Proteins of the chloroplast membrane fraction from field-grown rice leaves

Chloroplasts were isolated from leaves of the japonica rice cultivar Zhonghua11 grown in a paddy field. They were burst by hypotonic shock and spun at high speed, separating the soluble stroma from a pellet of chloroplast membranes, mostly thylakoids. The pellet was profiled by label-free LC-MS/MS to see which proteins sit in the membranes, including GCSC1, a protein the study places on chloroplast vesicles rather than in the stroma.

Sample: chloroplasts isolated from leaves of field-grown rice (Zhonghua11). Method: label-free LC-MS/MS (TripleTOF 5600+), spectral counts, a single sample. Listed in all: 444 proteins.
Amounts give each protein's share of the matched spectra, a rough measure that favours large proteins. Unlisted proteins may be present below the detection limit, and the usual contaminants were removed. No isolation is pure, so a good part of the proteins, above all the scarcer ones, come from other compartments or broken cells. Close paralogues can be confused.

OSJNBb0075K12.38 (ATP synthase subunit beta): 6%; atpA (ATP synthase subunit alpha, chloroplastic): 4.7%; LOC_Os12g10570 (ATP synthase subunit beta): 4.5%; psbB (Photosystem II CP47 reaction center protein): 4.5%; CAB1R (Chlorophyll a-b binding protein 1, chloroplastic): 3.5%; CAB2R (Chlorophyll a-b binding protein 2, chloroplastic): 3.3%; psbC (Photosystem II CP43 reaction center protein): 3.3%; Os01g0501800 (Os01g0501800 protein): 3.1%; Os01g0720500 (Chlorophyll a-b binding protein, chloroplastic): 2.5%; RCABP89 (Chlorophyll a-b binding protein, chloroplastic): 2.4%; G8CTM8 (Ribulose bisphosphate carboxylase activase small isoform): 2.4%; Os07g0558400 (Chlorophyll a-b binding protein, chloroplastic): 2%; LOC_Os11g13890 (Chlorophyll a-b binding protein, chloroplastic): 1.3%; psbA (Photosystem II protein D1): 1.3%; psaB (Photosystem I P700 chlorophyll a apoprotein A2): 1.3%; psbD (Photosystem II D2 protein): 1.2%; Os08g0560900 (Chloroplast photosystem I reaction center subunit II-like protein): 1.1%; Os07g0562700 (Chlorophyll a-b binding protein, chloroplastic): 1.1%; rbcL (Ribulose bisphosphate carboxylase large chain): 1.1%; petA (Cytochrome f): 0.93%; Os07g0513000 (Os07g0513000 protein): 0.9%.
Os08g0200300 (Os08g0200300 protein): 0.86%; Os04g0457000 (Chlorophyll a-b binding protein, chloroplastic): 0.82%; Os01g0685800 (ATP synthase subunit beta): 0.82%; atpB (ATP synthase subunit beta, chloroplastic): 0.82%; OJ1351_C05.112 (Os07g0141400 protein): 0.76%; PSBS1 (Photosystem II 22 kDa protein 1, chloroplastic): 0.68%; atpF (ATP synthase subunit b, chloroplastic): 0.68%; Os02g0750100 (Os02g0750100 protein): 0.63%; OsJ_24033 (Putative Photosystem I reaction center subunit IV): 0.63%; OSJNBa0010I09.4 (Os03g0778100 protein): 0.63%; Os07g0435300 (Os07g0435300 protein): 0.61%; psaA (Photosystem I P700 chlorophyll a apoprotein A1): 0.61%; P0026H03.3-1 (Chlorophyll a-b binding protein, chloroplastic): 0.55%; Os08g0435900 (Chlorophyll a-b binding protein, chloroplastic): 0.54%; petC (Cytochrome b6-f complex iron-sulfur subunit, chloroplastic): 0.52%; Os03g0278900 (ATP synthase B chain, chloroplast, putative, expressed): 0.51%; Os12g0189400 (Os12g0189400 protein): 0.51%; psaC (Photosystem I iron-sulfur center): 0.48%; psbE (Cytochrome b559 subunit alpha): 0.47%; Os05g0291700 (Os05g0291700 protein): 0.46%; LFNR1 (Ferredoxin--NADP reductase, leaf isozyme 1, chloroplastic): 0.45%.
FTSH1 (ATP-dependent zinc metalloprotease FTSH 1, chloroplastic): 0.42%; CLPC2 (Chaperone protein ClpC2, chloroplastic): 0.4%; FTSH2 (ATP-dependent zinc metalloprotease FTSH 2, chloroplastic): 0.39%; CLPC1 (Chaperone protein ClpC1, chloroplastic): 0.37%; OJ1065_B06.19-1 (Chlorophyll a-b binding protein, chloroplastic): 0.37%; Os01g0191200 (Os01g0191200 protein): 0.37%; OSJNBa0057G07.17 (Serine hydroxymethyltransferase): 0.36%; LFNR2 (Ferredoxin--NADP reductase, leaf isozyme 2, chloroplastic): 0.36%; LOC_Os10g35010 (Chloroplast inner envelope protein, putative, expressed): 0.35%; OsJ_22738 (Photosynthesis system II assembly factor Ycf48/Hcf136-like domain-containing protein): 0.35%; CHLP (Geranylgeranyl diphosphate reductase, chloroplastic): 0.35%; VDAC2 (Mitochondrial outer membrane protein porin 2): 0.33%; OJ1126_D09.31-1 (Elongation factor Tu): 0.33%; Os06g0320500 (Chlorophyll a-b binding protein, chloroplastic): 0.32%; OsJ_31997 (Protein TIC110, chloroplastic): 0.32%; LOC_Os10g35030 (IAP100, putative, expressed): 0.31%; Os07g0544800 (Oxygen-evolving enhancer protein 3, chloroplastic): 0.29%; Os03g0162200/Os03g0743400 (Probable histone H2A variant 1): 0.27%; Os02g0581100 (Os02g0581100 protein): 0.27%; Os07g0545300/Os12g0438000 (Probable histone H2A.1): 0.26%; GLN2 (Glutamine synthetase, chloroplastic): 0.26%.
OSJNBa0052F07.24 (Histone-like protein): 0.25%; VDAC5 (Mitochondrial outer membrane protein porin 5): 0.24%; P0696G06.27 (p0696G06.27 protein): 0.22%; VDAC1 (Mitochondrial outer membrane protein porin 1): 0.21%; RBCS (Ribulose bisphosphate carboxylase small subunit, chloroplastic 1): 0.2%; Os05g0549100 (Os05g0549100 protein): 0.2%; Os08g0427700 (Probable histone H2A.3): 0.2%; PORB (Protochlorophyllide reductase B, chloroplastic): 0.19%; Os12g0530000 (Probable histone H2AXb): 0.19%; Os06g0264800 (Os06g0264800 protein): 0.18%; GLO5 (Glycolate oxidase 5): 0.18%; OSJNBb0075K12.37 (Putative atpE): 0.18%; GLO1 (Glycolate oxidase 1): 0.18%; Os06g0701100 (Eukaryotic initiation factor 4A-1): 0.18%; petB (Cytochrome b6): 0.17%; LOC_Os03g50540 (NADH-ubiquinone oxidoreductase 75 kDa subunit, mitochondrial, putative, expressed): 0.16%; TROL (Protein THYLAKOID RHODANESE-LIKE, chloroplastic): 0.16%; Os08g0276100 (Os08g0276100 protein): 0.16%; HXK6 (Hexokinase-6): 0.16%; Os06g0159750 (Os06g0159750 protein): 0.16%; Os05g0301700 (Os05g0301700 protein): 0.16%.
Os11g0432400 (2-oxoglutarate/malate translocator (Clone OMT103), mitochondrial membrane-proso millet): 0.15%; P0585H11.115 (Os07g0108300 protein): 0.15%; psbH (Photosystem II reaction center protein H): 0.14%; Os05g0302700 (Os05g0302700 protein): 0.14%; Os12g0163700 (Os12g0163700 protein): 0.14%; Os03g0267300 (Fructose-1,6-bisphosphatase, chloroplastic): 0.14%; TIC62 (Protein TIC 62, chloroplastic): 0.14%; LOC_Os10g32400 (PsbP family protein, expressed): 0.14%; P0577B11.138 (Os08g0162600 protein): 0.14%; Os06g0608700 (Fructose-bisphosphate aldolase): 0.13%; OEP24 (Outer envelope pore protein 24, chloroplastic): 0.13%; Os12g0615400 (2-methyl-6-phytyl-1,4-hydroquinone methyltransferase 2, chloroplastic): 0.13%; OVP5 (Vacuolar proton pyrophosphatase): 0.13%; Os01g0180300 (Os01g0180300 protein): 0.13%; Os03g0733400 (Zinc finger BED domain-containing protein RICESLEEPER 2): 0.13%; Os05g0496200 (Phosphoglycerate kinase): 0.13%; Os02g0608900 (Os02g0608900 protein): 0.13%; Os02g0751600 (Peptidylprolyl isomerase): 0.12%; H3 (Histone H3.3): 0.12%; ndhH (NAD(P)H-quinone oxidoreductase subunit H, chloroplastic): 0.12%; Os05g0401100 (UPF0603 protein Os05g0401100, chloroplastic): 0.12%.
LOC_Os11g13850 (Os11g0242400 protein): 0.12%; CATC (Catalase isozyme C): 0.12%; Os02g0729400 (Extracellular calcium sensing receptor): 0.12%; TOC75 (Protein TOC75, chloroplastic): 0.12%; Os02g0718900 (ADP,ATP carrier protein, mitochondrial): 0.12%; OsJ_19692 (BED-type domain-containing protein): 0.12%; OJ1134F05.7 (Photosynthetic NDH subunit of subcomplex B 2, chloroplastic): 0.12%; P0503D09.102 (NADH dehydrogenase [ubiquinone] flavoprotein 1, mitochondrial): 0.12%; Os03g0773800 (Malate dehydrogenase): 0.12%; Os01g0328700 (Dihydrolipoyl dehydrogenase): 0.11%; LOC_Os12g23200 (Os12g0420400 protein): 0.11%; Os09g0279400 (Os09g0279400 protein): 0.11%; APX4 (Probable L-ascorbate peroxidase 4, peroxisomal): 0.11%; TUBB5/TUBB7 (Tubulin beta-5 chain): 0.11%; Os01g0639900 (Carbonic anhydrase): 0.11%; Os06g0196300 (Peroxiredoxin Q, chloroplastic): 0.1%; LOC_Os12g23180 (Os12g0420200 protein): 0.1%; ALDP (Fructose-bisphosphate aldolase, chloroplastic): 0.1%; OSJNBa0041A02.10 (OSJNBa0041A02.10 protein): 0.1%; ZIP1 (Magnesium-protoporphyrin IX monomethyl ester [oxidative] cyclase): 0.1%; Os01g0191500 (Os01g0191500 protein): 0.1%.
Os07g0673500 (Os07g0673500 protein): 0.095%; PPOX1 (Protoporphyrinogen oxidase, chloroplastic): 0.095%; HXK5 (Hexokinase-5): 0.095%; PETs (Polyprotein of EF-Ts, chloroplastic): 0.095%; OJ1111_B11.12 (Expressed protein): 0.095%; RUB2/RUB1 (Ubiquitin-NEDD8-like protein RUB2): 0.095%; Os12g0104800 (Clathrin heavy chain 2): 0.095%; OsJ_15076 (Prohibitin): 0.095%; B1370C05.18-1 (Os02g0101500 protein): 0.095%; Os05g0103200 (Peptidyl-prolyl cis-trans isomerase): 0.088%; Os01g0111100 (Peptidyl-prolyl cis-trans isomerase): 0.088%; PSBS2 (Photosystem II 22 kDa protein 2, chloroplastic): 0.088%; Os04g0620700 (Nucleolin 2): 0.088%; PL10B (DEAD-box ATP-dependent RNA helicase 52B): 0.088%; Os03g0857400 (Expressed protein): 0.082%; P0479C08.106 (Os08g0428800 protein): 0.082%; Os10g0320400 (ATP synthase gamma chain): 0.082%; OJ1125_C01.13-1 (Os08g0553800 protein): 0.082%; Os04g0656100 (Plasma membrane ATPase): 0.082%; OsJ_10596 (Thioredoxin domain-containing protein): 0.075%; ndhJ (NAD(P)H-quinone oxidoreductase subunit J, chloroplastic): 0.075%.
MDAR2 (Monodehydroascorbate reductase 2, peroxisomal): 0.075%; OsJ_18941 (Protein kinase domain-containing protein): 0.075%; Os03g0333400 (Os03g0333400 protein): 0.075%; Os03g0212700 (Mitochondrial processing peptidase beta subunit, mitochondrial, putative, expressed): 0.075%; PL10A (DEAD-box ATP-dependent RNA helicase 37): 0.075%; Os01g0682500 (Os01g0682500 protein): 0.075%; OJ1457_D07.102 (Os07g0495200 protein): 0.075%; ndhF (NAD(P)H-quinone oxidoreductase subunit 5, chloroplastic): 0.075%; PSAH (Photosystem I reaction center subunit VI, chloroplastic): 0.068%; OSJNBa0004L11.4 (Os03g0704100 protein): 0.068%; Os03g0279950 (Os03g0279950 protein): 0.068%; OJ1470_H06.117 (Os07g0147500 protein): 0.068%; Os02g0817700 (3-ketoacyl-CoA thiolase-like protein): 0.068%; Os02g0556800 (Os02g0556800 protein): 0.068%; Os04g0644600 (OSJNBa0033G05.17 protein): 0.068%; Os04g0459500 (Glyceraldehyde-3-phosphate dehydrogenase): 0.068%; Os06g0662000 (Os06g0662000 protein): 0.068%; a3 (Plasma membrane ATPase): 0.068%; OJ1528D07.7 (Glyceraldehyde-3-phosphate dehydrogenase): 0.068%; Os05g0151400 (Os05g0151400 protein): 0.068%; prx29 (Peroxidase): 0.068%.
Os06g0728000 (HMG protein): 0.061%; Os04g0533300 (OSJNBb0039L24.13 protein): 0.061%; Os10g0462900 (60 kDa chaperonin): 0.061%; TUBA (Tubulin alpha-2 chain): 0.061%; Os05g0509200 (Os05g0509200 protein): 0.061%; Os04g0118400 (Elongation factor): 0.061%; Os01g0868900 (Os01g0868900 protein): 0.061%; Os05g0208000 (Os05g0208000 protein): 0.061%; CHLI (Magnesium-chelatase subunit ChlI, chloroplastic): 0.061%; Os06g0114000 (Os06g0114000 protein): 0.061%; OSJNBa0088H09.5 (OSJNBa0088H09.5 protein): 0.061%; Os04g0623800 (Aminomethyltransferase): 0.061%; OsJ_18481 (DUF3119 family protein): 0.061%; PRXIIE-2 (Peroxiredoxin-2E-2, chloroplastic): 0.061%; P0575F10.3 (Os02g0122500 protein): 0.061%; Os02g0578400 (Os02g0578400 protein): 0.061%; Os08g0502700 (Os08g0502700 protein): 0.054%; Os03g0278300 (Os03g0278300 protein): 0.054%; P0496D04.12-2 (Os07g0171100 protein): 0.054%; Os03g0577000 (40S ribosomal protein S3, putative, expressed): 0.054%; PIP2-7 (Probable aquaporin PIP2-7): 0.054%.
OSJNBa0013D02.20 (Putative 50S ribosomal protein L10): 0.054%; Os06g0286351 (Os06g0286351 protein): 0.054%; Os09g0481200 (Os09g0481200 protein): 0.054%; Os03g0344100 (Os03g0344100 protein): 0.054%; SLM1 (Hydroperoxide lyase): 0.054%; BIP1 (Heat shock 70 kDa protein BIP1): 0.054%; Os03g0827700 (DEAD-box ATP-dependent RNA helicase 3, chloroplastic): 0.054%; Os02g0767500 (Mitochondrial phosphate transporter): 0.054%; OSJNBa0028F23.7 (Mitochondrial Rho GTPase): 0.054%; OsJ_09329 (Uncharacterized protein): 0.054%; Os05g0388600 (Os05g0388600 protein): 0.054%; OsJ_01975 (LrgB-like family protein, expressed): 0.054%; NAD9 (NADH dehydrogenase [ubiquinone] iron-sulfur protein 3): 0.054%; Os07g0148900 (Os07g0148900 protein): 0.054%; Os06g0705100 (Os06g0705100 protein): 0.054%; Os08g0566600 (Os08g0566600 protein): 0.054%; OJ1111_B08.14 (NADH-ubiquinone oxidoreductase 21kDa subunit N-terminal domain-containing protein): 0.054%; P0498E12.110 (Os08g0158500 protein): 0.048%; Os05g0460000 (Os05g0460000 protein): 0.048%; OsJ_05923 (Elongation factor 1-gamma 2): 0.048%; Os06g0308000 (Os06g0308000 protein): 0.048%.
PIP1-2 (Probable aquaporin PIP1-2): 0.048%; RPL9 (Large ribosomal subunit protein uL6): 0.048%; PDS (15-cis-phytoene desaturase, chloroplastic/chromoplastic): 0.048%; Os06g0646500 (Os06g0646500 protein): 0.048%; GAD (Glutamate decarboxylase): 0.048%; VDAC3 (Mitochondrial outer membrane protein porin 3): 0.048%; Os12g0168700 (AMP-binding enzyme family protein, expressed): 0.048%; Os02g0816800 (Os02g0816800 protein): 0.048%; Os09g0408600 (Dihydrolipoamide acetyltransferase component of pyruvate dehydrogenase complex): 0.048%; PORA (Protochlorophyllide reductase A, chloroplastic): 0.048%; U2AF35B (Splicing factor U2af small subunit B): 0.048%; Os09g0553900 (Os09g0553900 protein): 0.048%; BAS1 (2-Cys peroxiredoxin BAS1, chloroplastic): 0.048%; Os01g0711000 (Os01g0711000 protein): 0.048%; RPS8 (Small ribosomal subunit protein eS8): 0.048%; Os02g0744000 (Os02g0744000 protein): 0.048%; Os07g0662500 (Elongation factor 1-beta): 0.048%; DJA8/DJA7B/DJA7A (Chaperone protein dnaJ A8, chloroplastic): 0.048%; GF14F (14-3-3-like protein GF14-F): 0.048%; P0617C02.114 (Os07g0105600 protein): 0.048%; psbF (Cytochrome b559 subunit beta): 0.041%.
OSJNBa0091J19.9 (Obg-like ATPase 1): 0.041%; TUBA1 (Tubulin alpha-1 chain): 0.041%; LOC_Os11g02400 (Non-specific lipid-transfer protein): 0.041%; DVR (Divinyl chlorophyllide a 8-vinyl-reductase, chloroplastic): 0.041%; OsJ_06940 (quinol--cytochrome-c reductase): 0.041%; SPS5 (Probable sucrose-phosphate synthase 5): 0.041%; OsJ_23382 (Peptidylprolyl isomerase): 0.041%; Os08g0359000 (Os08g0359000 protein): 0.041%; TRXM (Thioredoxin M5, chloroplastic): 0.041%; OsJ_12490 (CBS domain-containing protein): 0.041%; Os09g0530000 (Os09g0530000 protein): 0.041%; Os02g0800000 (Os02g0800000 protein): 0.041%; Os06g0571400 (Elongation factor 1-gamma 3): 0.041%; PEX11-1 (Peroxisomal membrane protein 11-1): 0.041%; Os03g0695500 (Expressed protein): 0.041%; OsJ_29732 (Histidine kinase/HSP90-like ATPase domain-containing protein): 0.041%; CATA (Catalase isozyme A): 0.041%; CHLD (Magnesium-chelatase subunit ChlD, chloroplastic): 0.041%; Os12g0169700 (Expressed protein): 0.041%; Os01g0552300 (Probable protein phosphatase 2C 5): 0.041%; Os01g0924900 (Os01g0924900 protein): 0.041%.
MFP (Peroxisomal fatty acid beta-oxidation multifunctional protein): 0.041%; OsJ_01526 (Protein translocase subunit SecA): 0.041%; GAPC1 (Glyceraldehyde-3-phosphate dehydrogenase 1, cytosolic): 0.041%; VIPP1 (Membrane-associated protein VIPP1, chloroplastic): 0.041%; ndhM (NAD(P)H-quinone oxidoreductase subunit M, chloroplastic): 0.041%; P0617A09.29 (Cyanobacterial aminoacyl-tRNA synthetase CAAD domain-containing protein): 0.041%; orfB (ORFB protein): 0.041%; GAPC2 (Glyceraldehyde-3-phosphate dehydrogenase 2, cytosolic): 0.041%; Os01g0283100 (Os01g0283100 protein): 0.041%; Os01g0233000 (Salt stress root protein RS1): 0.041%; Os06g0289900 (Glycosyltransferase): 0.041%; Os02g0234500 (Os02g0234500 protein): 0.041%; ZEP (Zeaxanthin epoxidase, chloroplastic): 0.041%; Os01g0813400/ARF (ADP-ribosylation factor 1): 0.041%; Os04g0398500 (Cytochrome b-c1 complex subunit Rieske, mitochondrial): 0.041%; ADK-A (Adenylate kinase 3): 0.034%; OSJNBa0091P11.4 (Os03g0170500 protein): 0.034%; LOC_Os11g32320 (Expressed protein): 0.034%; ndhI (NAD(P)H-quinone oxidoreductase subunit I, chloroplastic): 0.034%; Os04g0470100 (OSJNBa0089K21.1 protein): 0.034%; LOC_Os12g14930 (Mitochondrial 22 kDa protein, putative, expressed): 0.034%.
Os07g0470700 (Os07g0470700 protein): 0.034%; OJ1715_A07.14 (Putative ras-related protein): 0.034%; OJ1791_B03.17-1 (Os02g0600200 protein): 0.034%; OSJNBb0060E08.11 (OSJNBb0060E08.11 protein): 0.034%; nad7 (NADH dehydrogenase subunit 7): 0.034%; Os08g0478200 (ATP synthase subunit d, mitochondrial): 0.034%; PIP2-1 (Probable aquaporin PIP2-1): 0.034%; P0046D03.138 (Os07g0262200 protein): 0.034%; LOC_Os03g51950 (Expressed protein): 0.034%; Os09g0439500 (Chlorophyll a-b binding protein, chloroplastic): 0.034%; GF14A (14-3-3-like protein GF14-A): 0.034%; GF14B (14-3-3-like protein GF14-B): 0.034%; Os11g0115400 (Non-specific lipid-transfer protein): 0.034%; P0711H09.10-2 (Os08g0512400 protein): 0.034%; Os02g0815300 (Os02g0815300 protein): 0.034%; VTE1 (Probable tocopherol cyclase, chloroplastic): 0.034%; Os06g0714100 (Complex 1 family protein-like): 0.034%; Os08g0292600 (Os08g0292600 protein): 0.034%; LOC_Os03g04240 (Glutathione S-transferase GSTF15): 0.034%; Os04g0403500 (OSJNBb0118P14.7 protein): 0.034%; GF14C (14-3-3-like protein GF14-C): 0.034%.
Os08g0288200 (Probable adenylate kinase 5, chloroplastic): 0.034%; ADK-B (Adenylate kinase 4): 0.034%; ENO1 (Enolase): 0.034%; Os08g0242700 (ACT domain-containing protein DS12, chloroplastic): 0.034%; Os02g0643500 (Os02g0643500 protein): 0.034%; LOC_Os11g38260 (Harpin binding protein 1, putative, expressed): 0.034%; Os01g0739000 (Mitochondrial processing peptidase): 0.034%; GDH2 (Glutamate dehydrogenase 2, mitochondrial): 0.034%; Os05g0575300 (Os05g0575300 protein): 0.034%; OsJ_04636 (Uncharacterized protein): 0.034%; KIN14L (Kinesin-like protein KIN-14L): 0.034%; Os01g0121700 (Os01g0121700 protein): 0.034%; OJ1135_F06.5 (DNA/RNA-binding protein Alba-like domain-containing protein): 0.034%; Os02g0131300 (ATP synthase): 0.034%; Os09g0249700 (Os09g0249700 protein): 0.034%; LOC_Os03g15050 (Phosphoenolpyruvate carboxykinase, putative, expressed): 0.034%; OJ1754_E06.16 (Ethylene-responsive small GTP-binding protein): 0.027%; RIC1 (Ras-related protein RIC1): 0.027%; Os04g0657500 (OSJNBa0071I13.19 protein): 0.027%; Os06g0602600 (Os06g0602600 protein): 0.027%; Os02g0815400 (Os02g0815400 protein): 0.027%.
OsJ_05234 (DUF1995 domain-containing protein): 0.027%; LOC_Os03g27040 (Heavy metal-associated domain containing protein, expressed): 0.027%; Os11g0599500 (DEAD-box ATP-dependent RNA helicase 52C): 0.027%; LOC_Os11g45990 (Os11g0687100 protein): 0.027%; LOC_Os11g01490 (Outer membrane protein, OMP85 family protein): 0.027%; Os02g0556100 (Dehydrogenase-like protein): 0.027%; petD (Cytochrome b6-f complex subunit 4): 0.027%; ASR5 (Abscisic stress-ripening protein 5): 0.027%; Os07g0187300 (Glycine-rich RNA-binding protein-like): 0.027%; rpl14 (Large ribosomal subunit protein uL14c): 0.027%; Os04g0310500 (Os04g0310500 protein): 0.027%; Os04g0117100 (OSJNBb0050O03.8 protein): 0.027%; LOC_Os03g19890 (ETC complex I subunit conserved region family protein, expressed): 0.027%; P0473C09.107 (Os07g0464600 protein): 0.027%; Os08g0558200 (Os08g0558200 protein): 0.027%; 60SP0 (Large ribosomal subunit protein uL10): 0.027%; P0482F12.6 (Putative Lil3 protein): 0.027%; P0568D10.7 (Glutathione peroxidase): 0.027%; P0401G10.21-1 (Os01g0959900 protein): 0.027%; Os01g0253300 (Importin subunit alpha-1a): 0.027%; OsJ_03210 (Histone-binding protein RBBP4-like N-terminal domain-containing protein): 0.027%.
Os05g0533700 (Os05g0533700 protein): 0.027%; SUS7/SUS5 (Sucrose synthase 7): 0.027%; LOC_Os11g10990 (DNAJ heat shock N-terminal domain-containing protein, putative, expressed): 0.027%; LOC_Os12g44310 (9,10-9',10' carotenoid cleavage dioxygenase 1, putative, expressed): 0.027%; CEST (Protein CHLOROPLAST ENHANCING STRESS TOLERANCE, chloroplastic): 0.027%; Os08g0422000 (Glycine/D-amino acid oxidases-like): 0.027%; P0492E07.128 (Acetyltransferase component of pyruvate dehydrogenase complex): 0.027%; CHLH (Magnesium-chelatase subunit ChlH, chloroplastic): 0.027%; Os01g0958100 (Os01g0958100 protein): 0.027%; atpI (ATP synthase subunit a, chloroplastic): 0.027%; P0415C01.15 (Light stress-responsive one-helix protein-like): 0.027%; PAO (Pheophorbide a oxygenase, chloroplastic): 0.027%; Os03g0708500 (Peptidylprolyl isomerase): 0.027%; RPN2 (Dolichyl-diphosphooligosaccharide--protein glycosyltransferase subunit 2): 0.027%; LOC_Os03g56190 (Cytochrome c oxidase): 0.027%; Os12g0115500 (Non-specific lipid-transfer protein): 0.027%; Os08g0504500 (Os08g0504500 protein): 0.027%; LOC_Os03g63410 (Elongation factor Tu): 0.027%; CFBP1 (Fructose-1,6-bisphosphatase, cytosolic): 0.027%; UGP (UTP--glucose-1-phosphate uridylyltransferase): 0.027%; LOC_Os03g04220 (Glutathione S-transferase, N-terminal domain containing protein, expressed): 0.027%.
PIP1-1 (Aquaporin PIP1-1): 0.027%; Os12g0118800 (Expressed protein): 0.027%; B1012G11.37-1 (Nuclear transport factor 2 (NTF2)-like protein): 0.027%; RPL5 (Large ribosomal subunit protein uL5c): 0.027%; dip3 (DIP3): 0.027%; B1045B05.39-1 (Os09g0459800 protein): 0.027%; OsJ_31796 (Uncharacterized protein): 0.027%; Os07g0196200 (Os07g0196200 protein): 0.027%; HSP81-2 (Heat shock protein 81-2): 0.027%; Os01g0911100 (DEAD-box ATP-dependent RNA helicase 30): 0.027%; Os02g0739600 (Pyruvate dehydrogenase E1 component subunit alpha-1, mitochondrial): 0.027%; OSJNBb0067G11.10 (OSJNBb0067G11.10 protein): 0.02%; Os05g0556100 (Os05g0556100 protein): 0.02%; OSJNBa0091D06.15 (Elongation factor G, mitochondrial): 0.02%; Os06g0136600 (Os06g0136600 protein): 0.02%; Os04g0397500 (OSJNBa0039C07.7 protein): 0.02%; OSJNBa0004L11.5 (30S ribosomal protein S13, putative, expressed): 0.02%; P0011H09.138 (Os07g0630800 protein): 0.02%; P0565A07.101 (Putative RNA and export factor binding protein): 0.02%; OJ1339_F05.130 (Putative oxidoreductase, FAD-binding): 0.02%; OJ000114_01.12 (OJ000114_01.12 protein): 0.02%.
Os02g0508000 (Os02g0508000 protein): 0.02%; Os04g0650000 (Oryzain alpha chain): 0.02%; Os05g0292800 (Os05g0292800 protein): 0.02%; Os03g0670700 (Glycin-rich RNA-binding protein): 0.02%; Os02g0586500 (Small nuclear ribonucleoprotein Sm D1): 0.02%; P0577B11.122 (NADH dehydrogenase [ubiquinone] iron-sulfur protein 6, mitochondrial): 0.02%; Os02g0662100 (Os02g0662100 protein): 0.02%; OSJNBa0053E05.13 (Hyaluronan/mRNA-binding protein domain-containing protein): 0.02%; Os01g0172800 (Os01g0172800 protein): 0.02%; Os06g0716700 (90 kDa heat shock protein): 0.02%; LOC_Os03g60820 (Sugar transporter family protein, putative, expressed): 0.02%; Os03g0192400 (GRIM-19 protein, expressed): 0.02%; Os01g0500900 (Tyrosine--tRNA ligase): 0.02%; OsJ_15338 (Eukaryotic initiation factor iso-4F subunit p82): 0.02%; Os06g0247800 (Os06g0247800 protein): 0.02%; Os08g0120500 (Os08g0120500 protein): 0.02%; LOC_Os03g21370 (Expressed protein): 0.02%; Os07g0186400 (Os07g0186400 protein): 0.02%; PPDK1 (Pyruvate, phosphate dikinase 1, chloroplastic): 0.02%; rps2 (Small ribosomal subunit protein uS2c): 0.02%; Os12g0169400 (CBS domain-containing protein, putative, expressed): 0.02%.
CLPB2 (Chaperone protein ClpB2, chloroplastic): 0.02%; Os12g0555500 (Os12g0555500 protein): 0.02%; ndhA (NAD(P)H-quinone oxidoreductase subunit 1, chloroplastic): 0.02%; OsJ_36349 (shikimate dehydrogenase (NADP(+))): 0.02%; Os03g0350100 (Nucleolar protein NOP5, putative, expressed): 0.02%; Os07g0657200 (Os07g0657200 protein): 0.02%; Os10g0579300 (NADH dehydrogenase [ubiquinone] 1 alpha subcomplex subunit 12): 0.02%; LOC_Os11g11000 (ABC1 family protein, expressed): 0.02%; Os02g0285800 (Os02g0285800 protein): 0.02%; SPS1 (Probable sucrose-phosphate synthase 1): 0.02%; Os05g0164100 ('putative 6-phosphofructo-2-kinase): 0.02%; GF14D (14-3-3-like protein GF14-D): 0.02%; Os05g0116000 (Os05g0116000 protein): 0.02%; Os01g0805300 (Os01g0805300 protein): 0.02%; Os04g0394200 (OSJNBa0072K14.5 protein): 0.02%; Os03g0337900 (Fumarate hydratase 1, mitochondrial, putative, expressed): 0.02%; Os12g0190200 (Os12g0190200 protein): 0.02%; GST (Glutathione S-transferase): 0.02%; Aldh2b (Aldehyde dehydrogenase ALDH2b): 0.02%; 134P10.11 (Putative transketolase): 0.02%; Os04g0661300 (OSJNBa0015K02.19 protein): 0.02%.
OJ1343_B12.101 (Aldo/keto reductase family-like protein): 0.02%; GER5 (Germin-like protein 8-14): 0.02%; AGO1A (Protein argonaute 1A): 0.02%; LOC_Os12g38000 (60S ribosomal protein L2): 0.02%; rpl2-A (Large ribosomal subunit protein uL2cz/uL2cy): 0.02%; Os03g0576700 (60S ribosomal protein L13): 0.02%; LOC_Os12g17910 (60 kDa chaperonin alpha subunit): 0.02%; LOC_Os03g19680 (Enoyl-CoA hydratase/isomerase family protein, expressed): 0.02%; Os02g0686400 (Os02g0686400 protein): 0.02%; Os08g0547900 (Os08g0547900 protein): 0.02%; Os11g0657100 (Os11g0657100 protein): 0.02%; P0005C02.101 (Putative indole-3-glycerol phosphate synthase): 0.02%; A1YZC9 (Citrate synthase): 0.02%; Os09g0532700 (Deoxyribodipyrimidine photolyase family protein-like): 0.02%; OsJ_18414 (G domain-containing protein): 0.02%; Os04g0402100 (Calnexin): 0.02%; OsJ_35924 (HECT-type E3 ubiquitin transferase): 0.02%; Os01g0581300 (Os01g0581300 protein): 0.02%; OsJ_21446 (alpha-glucan, water dikinase): 0.02%; P0011H09.108 (Putative receptor-like protein kinase 4): 0.02%; RAP (Aspartic proteinase): 0.02%.
OSJNBa0069E14.8 (Putative exohydrolase): 0.02%; LOC_Os12g12370 (Os12g0225200 protein): 0.02%; LOC_Os12g08170 (Dihydrolipoamide acetyltransferase component of pyruvate dehydrogenase complex): 0.02%.

Much of the top of the list is the photosynthetic machinery of the thylakoid membrane: chloroplast ATP synthase subunits, the photosystem II core (CP47, CP43, D1, D2), many light-harvesting chlorophyll a-b binding proteins, photosystem I and the cytochrome b6f complex. The top-ranked protein and another near the top are ATP synthase beta subunits not marked as chloroplastic and are likely mitochondrial. Nuclear histone H4 and cytosolic elongation factor 1-alpha reach levels similar to the D1 protein, so this crude pellet carries substantial material from other compartments. Rubisco activase and the Rubisco large chain also appear, showing that the pellet retains some stromal or membrane-associated proteins. Values are each protein's share of all spectra in a single sample, not absolute amounts.